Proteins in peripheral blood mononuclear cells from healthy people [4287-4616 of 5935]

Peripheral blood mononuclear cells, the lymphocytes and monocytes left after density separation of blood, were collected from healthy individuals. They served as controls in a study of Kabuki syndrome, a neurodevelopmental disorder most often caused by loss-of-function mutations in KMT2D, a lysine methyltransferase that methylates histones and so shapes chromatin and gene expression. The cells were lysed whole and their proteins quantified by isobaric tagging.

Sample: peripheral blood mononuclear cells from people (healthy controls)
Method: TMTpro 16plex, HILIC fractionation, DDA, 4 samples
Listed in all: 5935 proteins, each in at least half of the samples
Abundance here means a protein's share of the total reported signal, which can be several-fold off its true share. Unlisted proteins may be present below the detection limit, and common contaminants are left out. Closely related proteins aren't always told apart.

RAD50-interacting protein 1 (RINT1): 24 ppm; Large ribosomal subunit protein mL54 (MRPL54): 24 ppm; Large ribosomal subunit protein mL46 (MRPL46): 24 ppm; DENN domain-containing protein 1A (DENND1A): 24 ppm; CREB-binding protein (CREBBP): 24 ppm; Coiled-coil domain-containing protein 127 (CCDC127): 24 ppm; CREB-regulated transcription coactivator 2 (CRTC2): 24 ppm; Rap guanine nucleotide exchange factor 1 (RAPGEF1): 24 ppm; Hemoglobin subunit delta (HBD): 24 ppm; Large ribosomal subunit protein mL40 (MRPL40): 24 ppm; tRNA (guanine(26)-N(2))-dimethyltransferase (TRMT1): 24 ppm; Fucose-1-phosphate guanylyltransferase (FPGT): 24 ppm; NADH dehydrogenase [ubiquinone] 1 alpha subcomplex subunit 8 (NDUFA8): 24 ppm; Oligoribonuclease, mitochondrial (REXO2): 24 ppm; Negative elongation factor C/D (NELFCD): 24 ppm; Ral GTPase-activating protein subunit alpha-2 (RALGAPA2): 24 ppm.
Mediator of RNA polymerase II transcription subunit 20 (MED20): 24 ppm; Sideroflexin-2 (SFXN2): 24 ppm; Angio-associated migratory cell protein (AAMP): 24 ppm; Nebulin (NEB): 24 ppm; Regulator of nonsense transcripts 3A (UPF3A): 24 ppm; F-box only protein 3 (FBXO3): 24 ppm; Dol-P-Glc:Glc(2)Man(9)GlcNAc(2)-PP-Dol alpha-1,2-glucosyltransferase (ALG10/ALG10B): 24 ppm; Apoptosis regulator BAX (BAX): 24 ppm; Calcium load-activated calcium channel (TMCO1): 24 ppm; Zinc finger FYVE domain-containing protein 26 (ZFYVE26): 24 ppm; PHD finger protein 10 (PHF10): 24 ppm; Large ribosomal subunit protein uL30m (MRPL30): 24 ppm; DnaJ homolog subfamily C member 21 (DNAJC21): 24 ppm; Hemopexin (HPX): 24 ppm; 2-oxoisovalerate dehydrogenase subunit beta, mitochondrial (BCKDHB): 24 ppm; AP-5 complex subunit zeta-1 (AP5Z1): 24 ppm.
MICAL-like protein 1 (MICALL1): 24 ppm; Probable ATP-dependent RNA helicase DDX60-like (DDX60L): 24 ppm; Ribosomal oxygenase 1 (RIOX1): 23 ppm; Oxysterol-binding protein-related protein 1 (OSBPL1A): 23 ppm; Intracellular hyaluronan-binding protein 4 (HABP4): 23 ppm; E3 ubiquitin-protein ligase RNF123 (RNF123): 23 ppm; Large ribosomal subunit protein mL41 (MRPL41): 23 ppm; CTP synthase 2 (CTPS2): 23 ppm; Zinc finger protein 592 (ZNF592): 23 ppm; G protein-regulated inducer of neurite outgrowth 3 (GPRIN3): 23 ppm; Cyclin-dependent kinase 7 (CDK7): 23 ppm; WW domain-binding protein 4 (WBP4): 23 ppm; Adapter molecule crk (CRK): 23 ppm; Ferry endosomal RAB5 effector complex subunit 3 (FERRY3): 23 ppm; Ubiquitin-conjugating enzyme E2 Z (UBE2Z): 23 ppm; Hamartin (TSC1): 23 ppm.
Receptor-interacting serine/threonine-protein kinase 3 (RIPK3): 23 ppm; Ubiquinone biosynthesis monooxygenase COQ6, mitochondrial (COQ6): 23 ppm; Large ribosomal subunit protein eL36 (RPL36): 23 ppm; Migration and invasion enhancer 1 (MIEN1): 23 ppm; Transmembrane protein 65 (TMEM65): 23 ppm; Glucosamine-6-phosphate deaminase 2 (GNPDA2): 23 ppm; Histone deacetylase complex subunit SAP30L (SAP30L): 23 ppm; TSC22 domain family protein 3 (TSC22D3): 23 ppm; Carbonyl reductase [NADPH] 3 (CBR3): 23 ppm; Peroxisomal bifunctional enzyme (EHHADH): 23 ppm; Ubiquitin-conjugating enzyme E2 E2 (UBE2E2): 23 ppm; Monoglyceride lipase (MGLL): 23 ppm; Ubinuclein-1 (UBN1): 23 ppm; Malignant T-cell-amplified sequence 1 (MCTS1/MCTS2): 23 ppm; General transcription and DNA repair factor IIH helicase/translocase subunit XPB (ERCC3): 23 ppm; Transmembrane protein 179B (TMEM179B): 23 ppm.
Dedicator of cytokinesis protein 9 (DOCK9): 23 ppm; ARL14 effector protein (ARL14EP): 23 ppm; Long-chain-fatty-acid--CoA ligase 5 (ACSL5): 23 ppm; SUN domain-containing protein 1 (SUN1): 23 ppm; Phosphatidate cytidylyltransferase, mitochondrial (TAMM41): 23 ppm; Large ribosomal subunit protein uL13m (MRPL13): 23 ppm; RNA binding motif protein 33 (RBM33): 23 ppm; Glomulin (GLMN): 23 ppm; Small ribosomal subunit protein uS14 (RPS29): 23 ppm; Vitamin K epoxide reductase complex subunit 1-like protein 1 (VKORC1L1): 23 ppm; Centrosomal protein of 57 kDa (CEP57): 23 ppm; Large ribosomal subunit protein eL14 (RPL14): 23 ppm; Rapamycin-insensitive companion of mTOR (RICTOR): 23 ppm; Zinc finger protein ZPR1 (ZPR1): 23 ppm; Threonine--tRNA ligase 2, cytoplasmic (TARS3): 23 ppm; Lipopolysaccharide-binding protein (LBP): 23 ppm.
HLA class II histocompatibility antigen, DM beta chain (HLA-DMB): 23 ppm; Polyhomeotic-like protein 3 (PHC3): 23 ppm; AF4/FMR2 family member 4 (AFF4): 23 ppm; CTD small phosphatase-like protein 2 (CTDSPL2): 23 ppm; Aftiphilin (AFTPH): 23 ppm; Zinc finger MYM-type protein 2 (ZMYM2): 23 ppm; 5'-3' exonuclease PLD4 (PLD4): 23 ppm; Inositol polyphosphate 1-phosphatase (INPP1): 23 ppm; Translation initiation factor eIF2B subunit gamma (EIF2B3): 23 ppm; Protein lifeguard 3 (TMBIM1): 23 ppm; FERM domain-containing protein 8 (FRMD8/FRMD8P1): 23 ppm; Transmembrane protein 126A (TMEM126A): 22 ppm; Glutamine-dependent NAD(+) synthetase (NADSYN1): 22 ppm; CCR4-NOT transcription complex subunit 11 (CNOT11): 22 ppm; Sentrin-specific protease 7 (SENP7): 22 ppm; Calcium-binding and coiled-coil domain-containing protein 1 (CALCOCO1): 22 ppm.
Proline-rich protein 12 (PRR12): 22 ppm; Transmembrane protein with metallophosphoesterase domain (TMPPE): 22 ppm; Translational activator of cytochrome c oxidase 1 (TACO1): 22 ppm; Origin recognition complex subunit 4 (ORC4): 22 ppm; Complement factor D (CFD): 22 ppm; Vacuolar protein sorting-associated protein 28 homolog (VPS28): 22 ppm; Small ribosomal subunit protein uS11m (MRPS11): 22 ppm; RAS guanyl-releasing protein 4 (RASGRP4): 22 ppm; 2-aminoethanethiol dioxygenase (ADO): 22 ppm; Gem-associated protein 4 (GEMIN4): 22 ppm; Beta-2-syntrophin (SNTB2): 22 ppm; Glia maturation factor beta (GMFB): 22 ppm; 2-hydroxyacyl-CoA lyase 2 (ILVBL): 22 ppm; Kininogen-1 (KNG1): 22 ppm; Alanyl-tRNA editing protein Aarsd1 (AARSD1): 22 ppm; Transcription factor MafG (MAFG): 22 ppm.
Protein phosphatase Slingshot homolog 3 (SSH3): 22 ppm; Sortilin (SORT1): 22 ppm; E3 SUMO-protein ligase ZNF451 (ZNF451): 22 ppm; Protein SEC13 homolog (SEC13): 22 ppm; Methyl-CpG-binding domain protein 4 (MBD4): 22 ppm; Protein phosphatase Mn(2+)-dependent 1K (PPM1K): 22 ppm; Type 1 phosphatidylinositol 4,5-bisphosphate 4-phosphatase (PIP4P1): 22 ppm; NFU1 iron-sulfur cluster scaffold homolog, mitochondrial (NFU1): 22 ppm; Lck-interacting transmembrane adapter 1 (LIME1): 22 ppm; Bromodomain-containing protein 9 (BRD9): 22 ppm; Anion exchange protein 2 (SLC4A2): 22 ppm; STE20-related kinase adapter protein alpha (STRADA): 22 ppm; Anaphase-promoting complex subunit CDC26 (CDC26): 22 ppm; Glycoprotein-N-acetylgalactosamine 3-beta-galactosyltransferase 1 (C1GALT1): 22 ppm; Enoyl-[acyl-carrier-protein] reductase, mitochondrial (MECR): 22 ppm; Ephrin-B1 (EFNB1): 22 ppm.
Cancer-related nucleoside-triphosphatase (NTPCR): 22 ppm; D-aminoacyl-tRNA deacylase 1 (DTD1): 22 ppm; GTPase IMAP family member 6 (GIMAP6): 22 ppm; Transmembrane protein 104 (TMEM104): 22 ppm; Retinoic acid receptor RXR-beta (RXRB): 22 ppm; Apolipoprotein A-IV (APOA4): 22 ppm; Oxysterol-binding protein-related protein 11 (OSBPL11): 22 ppm; Tapasin-related protein (TAPBPL): 22 ppm; Serine/threonine-protein phosphatase 4 catalytic subunit (PPP4C): 22 ppm; Ubiquitin/ISG15-conjugating enzyme E2 L6 (UBE2L6): 22 ppm; Guanylate kinase (GUK1): 22 ppm; Regulatory-associated protein of mTOR (RPTOR): 22 ppm; ATP synthase mitochondrial F1 complex assembly factor 2 (ATPAF2): 22 ppm; Ufm1-specific protease 2 (UFSP2): 22 ppm; eIF-2-alpha kinase GCN2 (EIF2AK4): 22 ppm; Alpha-1-acid glycoprotein 1 (ORM1): 22 ppm.
Myc target protein 1 (MYCT1): 22 ppm; Zinc finger protein 787 (ZNF787): 22 ppm; PHD finger protein 23 (PHF23): 22 ppm; Nonsense-mediated mRNA decay factor SMG7 (SMG7): 22 ppm; E3 ubiquitin-protein ligase UHRF2 (UHRF2): 22 ppm; Signal recognition particle 19 kDa protein (SRP19): 22 ppm; Nuclear exosome regulator NRDE2 (NRDE2): 22 ppm; Biogenesis of lysosome-related organelles complex 1 subunit 3 (BLOC1S3): 22 ppm; Mitochondrial potassium channel (CCDC51): 22 ppm; Polyhomeotic-like protein 2 (PHC2): 22 ppm; Ribosome production factor 1 (RPF1): 22 ppm; Protein unc-119 homolog A (UNC119): 21 ppm; Diphthine methyl ester synthase (DPH5): 21 ppm; NADH dehydrogenase [ubiquinone] 1 beta subcomplex subunit 1 (NDUFB1): 21 ppm; Kinesin-like protein KIF21B (KIF21B): 21 ppm; LYR motif-containing protein 4 (LYRM4): 21 ppm.
La-related protein 4B (LARP4B): 21 ppm; Atlastin-1 (ATL1): 21 ppm; Protein argonaute-3 (AGO3): 21 ppm; Vacuolar ATPase assembly integral membrane protein VMA21 (VMA21): 21 ppm; Large ribosomal subunit protein uL23m (MRPL23): 21 ppm; N-alpha-acetyltransferase 25, NatB auxiliary subunit (NAA25): 21 ppm; Cyclin-Y (CCNY): 21 ppm; Reticulophagy regulator 3 (RETREG3): 21 ppm; Arfaptin-2 (ARFIP2): 21 ppm; Deoxyribonuclease-2-alpha (DNASE2): 21 ppm; Exosome complex component RRP41 (EXOSC4): 21 ppm; Cyclin-dependent kinase 17 (CDK17): 21 ppm; Small ribosomal subunit protein uS9m (MRPS9): 21 ppm; Protein BANP (BANP): 21 ppm; Transcriptional adapter 1 (TADA1): 21 ppm; Rho GTPase-activating protein 24 (ARHGAP24): 21 ppm.
Lymphocyte antigen 6 complex locus protein G6f (LY6G6F): 21 ppm; Ubiquitin-conjugating enzyme E2 B (UBE2B): 21 ppm; Dual specificity mitogen-activated protein kinase kinase 4 (MAP2K4): 21 ppm; Guanine nucleotide-binding protein G(I)/G(S)/G(O) subunit gamma-11 (GNG11): 21 ppm; Protein phosphatase 1 regulatory subunit 3E (PPP1R3E): 21 ppm; Transient receptor potential cation channel subfamily M member 2 (TRPM2): 21 ppm; Myeloid-associated differentiation marker (MYADM): 21 ppm; Thioredoxin domain-containing protein 12 (TXNDC12): 21 ppm; ADP-ribosylation factor-like protein 6-interacting protein 6 (ARL6IP6): 21 ppm; PIN2/TERF1-interacting telomerase inhibitor 1 (PINX1/SOX7): 21 ppm; ATPase MORC2 (MORC2): 21 ppm; Uncharacterized protein C3orf38 (C3orf38): 21 ppm; Fibronectin type-III domain-containing protein 3A (FNDC3A): 21 ppm; PHD finger protein 11 (PHF11): 21 ppm; CLK4-associating serine/arginine rich protein (CLASRP): 21 ppm; UDP-glucuronic acid decarboxylase 1 (UXS1): 21 ppm.
Nuclear factor of activated T-cells, cytoplasmic 3 (NFATC3): 21 ppm; Transcription factor JunD (JUND): 21 ppm; Arginine/serine-rich coiled-coil protein 2 (RSRC2): 21 ppm; Protein unc-119 homolog B (UNC119B): 21 ppm; Transmembrane protein 205 (TMEM205): 21 ppm; L-amino-acid oxidase (IL4I1): 21 ppm; Serine/threonine-protein kinase 3 (STK3): 21 ppm; Bifunctional peptidase and arginyl-hydroxylase JMJD5 (KDM8): 21 ppm; HCLS1-associated protein X-1 (HAX1): 21 ppm; Peroxynitrite isomerase THAP4 (THAP4): 21 ppm; Phosphatidylinositol 4-phosphate 5-kinase type-1 gamma (PIP5K1C): 21 ppm; SNARE-associated protein Snapin (SNAPIN): 21 ppm; Ras-related protein Rab-3D (RAB3D): 21 ppm; Methylosome protein WDR77 (WDR77): 21 ppm; Coiled-coil domain-containing protein 134 (CCDC134): 21 ppm; Ubiquitin carboxyl-terminal hydrolase 28 (USP28): 21 ppm.
Interleukin-7 receptor subunit alpha (IL7R): 21 ppm; Dynamin-1 (DNM1): 21 ppm; Protein MAK16 homolog (MAK16): 21 ppm; RNA guanine-N7 methyltransferase activating subunit (RAMAC/RAMACL): 21 ppm; Mediator of RNA polymerase II transcription subunit 6 (MED6): 21 ppm; Anaphase-promoting complex subunit 1 (ANAPC1): 21 ppm; M-phase phosphoprotein 6 (MPHOSPH6): 20 ppm; Zinc finger CCCH-type with G patch domain-containing protein (ZGPAT): 20 ppm; MTOR-associated protein MEAK7 (MEAK7): 20 ppm; Activator of basal transcription 1 (ABT1): 20 ppm; Methionine synthase (MTR): 20 ppm; Biogenesis of lysosome-related organelles complex 1 subunit 5 (BLOC1S5): 20 ppm; Neutral amino acid transporter A (SLC1A4): 20 ppm; Solute carrier family 35 member E1 (SLC35E1): 20 ppm; Phosphatidylinositol-3,5-bisphosphate 3-phosphatase MTMR6 (MTMR6): 20 ppm; INO80 complex subunit C (INO80C): 20 ppm.
Protein YIPF4 (YIPF4): 20 ppm; Cip1-interacting zinc finger protein (CIZ1): 20 ppm; GRB10-interacting GYF protein 1 (GIGYF1): 20 ppm; Ras-related protein Rab-28 (RAB28): 20 ppm; Zinc finger protein 318 (ZNF318): 20 ppm; Presenilin-1 (PSEN1): 20 ppm; Nuclease EXOG, mitochondrial (EXOG): 20 ppm; Oxysterol-binding protein-related protein 10 (OSBPL10): 20 ppm; Protein KTI12 homolog (KTI12): 20 ppm; Optic atrophy 3 protein (OPA3): 20 ppm; Zinc finger X-chromosomal protein (ZFX/ZFY): 20 ppm; Transmembrane protein 230 (TMEM230): 20 ppm; Hemoglobin subunit gamma-2 (HBG2/HBG1): 20 ppm; Integrator complex subunit 11 (INTS11): 20 ppm; Transcription factor E2F4 (E2F4): 20 ppm; Zinc transporter SLC39A7 (SLC39A7): 20 ppm.
Protein tyrosine phosphatase type IVA 2 (PTP4A2/PTP4A1): 20 ppm; Mitochondrial import inner membrane translocase subunit Tim21 (TIMM21): 20 ppm; Choline transporter-like protein 1 (SLC44A1): 20 ppm; REST corepressor 3 (RCOR3): 20 ppm; U6 snRNA-associated Sm-like protein LSm1 (LSM1): 20 ppm; EKC/KEOPS complex subunit LAGE3 (LAGE3): 20 ppm; Mitochondrial import inner membrane translocase subunit Tim9 (TIMM9): 20 ppm; Mitochondrial import inner membrane translocase subunit Tim29 (TIMM29): 20 ppm; Protein LSM14 homolog B (LSM14B): 20 ppm; START domain-containing protein 10 (STARD10): 20 ppm; Translation initiation factor IF-3, mitochondrial (MTIF3): 20 ppm; Conserved oligomeric Golgi complex subunit 8 (COG8): 20 ppm; Ectopic P granules protein 5 homolog (EPG5): 20 ppm; DnaJ homolog subfamily C member 1 (DNAJC1): 20 ppm; GTPase NRas (NRAS/HRAS): 20 ppm; Major prion protein (PRNP): 20 ppm.
EKC/KEOPS complex subunit TPRKB (TPRKB): 20 ppm; Alpha-N-acetylglucosaminidase (NAGLU): 20 ppm; tRNA (cytidine(32)/guanosine(34)-2'-O)-methyltransferase (FTSJ1): 20 ppm; Rho GTPase-activating protein 10 (ARHGAP10): 20 ppm; Inhibitor of growth protein 3 (ING3): 20 ppm; Integrator complex subunit 5 (INTS5): 20 ppm; Protein-lysine N-trimethyltransferase SMYD5 (SMYD5): 20 ppm; CMP-sialic acid transporter (SLC35A1): 20 ppm; 3'-5' RNA helicase YTHDC2 (YTHDC2): 20 ppm; Kinetochore-associated protein 1 (KNTC1): 19 ppm; L-aminoadipate-semialdehyde dehydrogenase-phosphopantetheinyl transferase (AASDHPPT): 19 ppm; Polyadenylate-binding protein-interacting protein 1 (PAIP1): 19 ppm; Peptidyl-prolyl cis-trans isomerase FKBP2 (FKBP2): 19 ppm; Origin recognition complex subunit 3 (ORC3): 19 ppm; Solute carrier organic anion transporter family member 4C1 (SLCO4C1): 19 ppm; Solute carrier family 15 member 4 (SLC15A4): 19 ppm.
Protein RUFY3 (RUFY3): 19 ppm; Nicastrin (NCSTN): 19 ppm; Coenzyme Q-binding protein COQ10 homolog B, mitochondrial (COQ10B): 19 ppm; NEDD4-like E3 ubiquitin-protein ligase WWP2 (WWP2): 19 ppm; Golgi integral membrane protein 4 (GOLIM4): 19 ppm; Mediator of RNA polymerase II transcription subunit 12 (MED12): 19 ppm; Telomerase protein component 1 (TEP1): 19 ppm; Kinesin-like protein KIF1B (KIF1B): 19 ppm; Protein POLR1D, isoform 2 (POLR1D): 19 ppm; B- and T-lymphocyte attenuator (BTLA): 19 ppm; Terminal uridylyltransferase 4 (TUT4): 19 ppm; CCR4-NOT transcription complex subunit 7 (CNOT7): 19 ppm; Adrenodoxin, mitochondrial (FDX1): 19 ppm; Transcription factor 7 (TCF7): 19 ppm; General transcription factor IIH subunit 1 (GTF2H1): 19 ppm; Inhibitor of nuclear factor kappa-B kinase subunit epsilon (IKBKE): 19 ppm.
Thioredoxin reductase-like selenoprotein T (SELENOT): 19 ppm; Zinc finger protein 346 (ZNF346): 19 ppm; GRAM domain-containing protein 4 (GRAMD4): 19 ppm; Phosphoserine phosphatase (PSPH): 19 ppm; SAM domain-containing protein SAMSN-1 (SAMSN1): 19 ppm; Reticulon-2 (RTN2): 19 ppm; LIM domain kinase 1 (LIMK1): 19 ppm; Tyrosine-protein kinase ITK/TSK (ITK): 19 ppm; ATP-dependent zinc metalloprotease YME1L1 (YME1L1): 19 ppm; Surfeit locus protein 1 (SURF1): 19 ppm; Plasminogen receptor (KT) (PLGRKT): 19 ppm; Small ribosomal subunit protein mS34 (MRPS34): 19 ppm; RNA-binding protein PNO1 (PNO1): 19 ppm; Stromal cell-derived factor 2 (SDF2): 19 ppm; Small EDRK-rich factor 2 (SERF2): 19 ppm; General transcription factor IIH subunit 4 (GTF2H4): 19 ppm.
Signal transducer and activator of transcription 5B (STAT5B): 19 ppm; Eukaryotic translation initiation factor 4E-binding protein 2 (EIF4EBP2): 19 ppm; Deoxycytidylate deaminase (DCTD): 19 ppm; UPF0449 protein C19orf25 (C19orf25): 19 ppm; Pseudouridylate synthase 7 homolog (PUS7): 19 ppm; Integrator complex subunit 14 (INTS14): 19 ppm; DNA repair endonuclease XPF (ERCC4): 19 ppm; Protein Wiz (WIZ): 19 ppm; Protein FAM78A (FAM78A): 19 ppm; DNA dC->dU-editing enzyme APOBEC-3B (APOBEC3B): 19 ppm; Coilin (COIL): 19 ppm; Isoaspartyl peptidase/L-asparaginase (ASRGL1): 19 ppm; Type 2 lactosamine alpha-2,3-sialyltransferase (ST3GAL6): 19 ppm; Histidine--tRNA ligase, mitochondrial (HARS2): 19 ppm; Growth arrest-specific protein 7 (GAS7): 19 ppm; Phosphatidylinositol 4,5-bisphosphate 3-kinase catalytic subunit beta isoform (PIK3CB): 19 ppm.
Solute carrier family 12 member 9 (SLC12A9): 18 ppm; WD repeat-containing protein 41 (WDR41): 18 ppm; Serine incorporator 1 (SERINC1): 18 ppm; Golgin subfamily A member 8R (GOLGA8R/GOLGA8N/GOLGA8O/…): 18 ppm; Transcription and mRNA export factor ENY2 (ENY2): 18 ppm; Centrosomal protein of 152 kDa (CEP152): 18 ppm; Cytosolic iron-sulfur assembly component 2B (CIAO2B): 18 ppm; Polyphosphoinositide phosphatase (FIG4): 18 ppm; LIM domain only protein 7 (LMO7): 18 ppm; Ubiquitin-conjugating enzyme E2 D2 (UBE2D2): 18 ppm.